Title: ARE2 (Sterol O-acyltransferase 2), Saccharomyces cerevisiae [P53629]

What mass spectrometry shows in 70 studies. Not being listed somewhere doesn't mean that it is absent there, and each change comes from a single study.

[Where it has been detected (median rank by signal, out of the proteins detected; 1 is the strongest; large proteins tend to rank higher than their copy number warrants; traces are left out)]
meiotic cells | #570 of 2600 (1 study)
cultured cells | #1400 of 3400 (60 studies, middle half 970 to 1800)

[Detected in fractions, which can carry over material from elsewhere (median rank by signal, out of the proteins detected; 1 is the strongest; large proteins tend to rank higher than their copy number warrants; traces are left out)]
cultured cells, ER membranes, Rtn1 immunoisolation | #120 of 1600 (1 study)
cultured cells, 6,000 g pellet | #510 of 4000 (1 study)
cultured cells, carbonate-washed membranes | #450 of 2900 (1 study)
cultured cells, ER membranes, Elo3 immunoisolation | #410 of 2100 (1 study)
cultured cells, 3,000 g pellet | #720 of 3900 (1 study)
cultured cells, vacuoles | #530 of 2100 (1 study)
cultured cells, 1,000 g pellet | #790 of 3900 (1 study)
cultured cells, 12,000 g pellet | #770 of 3600 (1 study)
cultured cells, chromatin | #920 of 4000 (1 study)
cultured cells, mitochondria | #860 of 3500 (2 studies, 540 to 1200)

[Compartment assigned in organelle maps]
endoplasmic reticulum | yeast cells

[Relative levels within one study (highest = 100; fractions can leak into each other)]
fractions of cultured cells: ER membranes, Rtn1 immunoisolation 100, carbonate-washed membranes 17, crude membranes 7, whole 3
fractions of cultured cells: 6,000 g pellet 100, 3,000 g pellet 79, 1,000 g pellet 61, 12,000 g pellet 48, down to 78,000 g pellet 2

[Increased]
tunicamycin (4 h) vs untreated, in wild-type Saccharomyces cerevisiae cells grown in SCD medium: 2.2-fold (n=4)
tunicamycin (4 h) vs untreated, in rpn4 deletion cells, in wild-type Saccharomyces cerevisiae cells grown in SCD medium: 1.7-fold (n=4)
nitrogen limitation (C/N 30) vs carbon limitation, in Saccharomyces cerevisiae chemostat cultures at dilution rate 0.2 per hour: 2.4-fold (n=2)
nitrogen limitation (C/N 50) vs carbon limitation, in Saccharomyces cerevisiae chemostat cultures at dilution rate 0.2 per hour: 2.3-fold (n=2)
nitrogen limitation (C/N 115) vs carbon limitation, in Saccharomyces cerevisiae chemostat cultures at dilution rate 0.2 per hour: 2.1-fold (n=2)
5 h vs 0 h in sporulation medium, in diploid SK1 budding yeast cells: 1.9-fold (n=3)
10 h vs 0 h in sporulation medium, in diploid SK1 budding yeast cells: 2.3-fold (n=3)
2 h glycerol at 37°C vs glucose, wild type, in Saccharomyces cerevisiae BY4741 cells: 1.8-fold (n=4)
8 mM DTT (2 h) vs untreated, in whole-cell homogenate of Saccharomyces cerevisiae (strain SSY122) cells grown in SCD medium: 1.6-fold (n=3)
2 ug/ml tunicamycin (3 h) vs untreated, in whole-cell homogenate of Saccharomyces cerevisiae (strain SSY122) cells grown in SCD medium: 2.1-fold (n=3)
37 °C vs 23 °C in wild type, in mitochondria isolated from Saccharomyces cerevisiae YPH499 cells: 1.5-fold (n=4)

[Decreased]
37 °C for 60 min vs 25 °C, Hsf1-depleted Msn2/4-deleted cells, in Saccharomyces cerevisiae cells: 1.6-fold (n=3)

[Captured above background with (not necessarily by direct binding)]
HA-PUB1 WT pull-down vs background control pull-down, in anti-HA pull-downs from Saccharomyces cerevisiae cell lysates: 3.2-fold (n=5)
His-Hsc82 pull-down vs untagged strain pull-down, in cobalt-affinity pull-downs from UV-irradiated Saccharomyces cerevisiae W303 cells: 3.3-fold (n=3)
ALFA-tagged Lcb1 pull-down vs untagged control pull-down, in anti-ALFA pull-downs from Saccharomyces cerevisiae cells: 2.5-fold (n=3)
ALFA-tagged Lcb1 lacking transmembrane helix 1 pull-down vs untagged control pull-down, in anti-ALFA pull-downs from Saccharomyces cerevisiae cells: 2-fold (n=3)

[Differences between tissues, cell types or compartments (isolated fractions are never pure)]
pellet vs supernatant fraction, unstressed, in high-speed sedimentation fractions of cross-linked lysate of Saccharomyces cerevisiae cells expressing Myc-tagged Tpk3: 2.3-fold higher (n=3)
Elo3-isolated ER membranes vs whole cell lysate, in Saccharomyces cerevisiae cells expressing Elo3 bait grown in SCD complete medium: 35-fold higher (n=3)
Rtn1-isolated ER membranes vs whole cell lysate, in Saccharomyces cerevisiae cells expressing Rtn1 bait grown in SCD complete medium: 33-fold higher (n=3)

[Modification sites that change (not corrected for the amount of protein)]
S175 phosphorylation (P53629): nitrogen starvation vs exponential growth, wild type, in Saccharomyces cerevisiae wild-type cells grown in synthetic dextrose complete medium: 1.5-fold lower (n=6)
S175 phosphorylation (P53629): starvation vs exponential growth, in Saccharomyces cerevisiae BY4741 cells: 3.3-fold higher (n=2)
S176 phosphorylation (P53629): rapamycin for 1 h vs untreated, in npr1 deletion cells, in Saccharomyces cerevisiae cells grown in synthetic dextrose complete medium: 1.6-fold lower (n=3)
S176 phosphorylation (P53629): 8 days of starvation vs exponential growth, both untreated, in Saccharomyces cerevisiae cells grown in SD medium: 9.9-fold higher (n=3)
S176 phosphorylation (P53629): starvation vs exponential growth, in Saccharomyces cerevisiae BY4741 cells: 12-fold higher (n=2)